# Mouse stool metabolites (positive mode) after 8 Gy irradiation in iron-loaded mice

Mice received intravenous iron dextran, a model of the iron overload seen in chronically transfused patients, and were then given 8 Gy of whole-body caesium-137 gamma irradiation split into two fractions three hours apart. Their stool was compared with stool from iron-loaded mice that were not irradiated. Stool metabolites come from the diet, the host gut and the microbiota, so radiation can act through damage to the gut lining and through shifts in the microbial community.

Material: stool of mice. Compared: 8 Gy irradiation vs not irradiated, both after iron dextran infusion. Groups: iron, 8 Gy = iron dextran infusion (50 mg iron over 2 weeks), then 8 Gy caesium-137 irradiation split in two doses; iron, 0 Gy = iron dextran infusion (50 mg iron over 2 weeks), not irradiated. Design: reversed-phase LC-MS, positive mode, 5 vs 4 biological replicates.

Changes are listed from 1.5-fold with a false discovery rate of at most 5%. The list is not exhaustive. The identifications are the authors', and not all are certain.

Of 65 compounds compared, 3 were higher and 2 lower in “iron, 8 Gy” than in “iron, 0 Gy”.

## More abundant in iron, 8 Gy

| molecule | fold change | replicates agreeing | q |
| --- | --- | --- | --- |
| Spermidine | 4-fold | 5/5 | 0.04 |
| CAR 4:0 | 2.2-fold | 5/5 | 0.02 |
| CAR 4:0;DC | 2.1-fold | 5/5 | 0.02 |

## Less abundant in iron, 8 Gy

| compound | fold change | replicates agreeing | q |
| --- | --- | --- | --- |
| AMP | 5.2-fold | 5/5 | 0.005 |
| 5-Hydroxyisouric acid | 2.5-fold | 5/5 | 0.03 |

Spermidine, a polyamine, shows the largest increase, together with short-chain acylcarnitines (butyryl-carnitine and a C4 dicarboxylic carnitine). AMP and 5-hydroxyisourate, an intermediate of urate breakdown, decrease.